## Caper Caper, isoform A in Drosophila melanogaster

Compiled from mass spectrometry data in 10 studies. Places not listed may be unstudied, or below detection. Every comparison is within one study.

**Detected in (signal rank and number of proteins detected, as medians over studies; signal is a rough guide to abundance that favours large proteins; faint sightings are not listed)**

  S2R+ cells | rank 2200 of 4200 (1 study)
  head | rank 2600 of 5300 (3 studies, 2500 to 3000)
  prepupa | rank 3600 of 6900 (1 study)
  testis | rank 3800 of 5700 (1 study)

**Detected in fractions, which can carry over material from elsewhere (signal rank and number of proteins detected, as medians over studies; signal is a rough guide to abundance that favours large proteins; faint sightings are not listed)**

  embryo, nucleus | rank 480 of 3600 (1 study)
  L2-4 cells, final pellet | rank 740 of 3300 (1 study)

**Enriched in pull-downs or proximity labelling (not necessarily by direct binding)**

  oligo-dT polyA+ RNA pull-downs from Drosophila S2 cells | UV crosslinked vs non-crosslinked | 10× (n=3)
  nucleic acid affinity pull-downs from lysates of Drosophila melanogaster S2 cells | poly(I:C) vs poly(C) | 2.6× (n=4)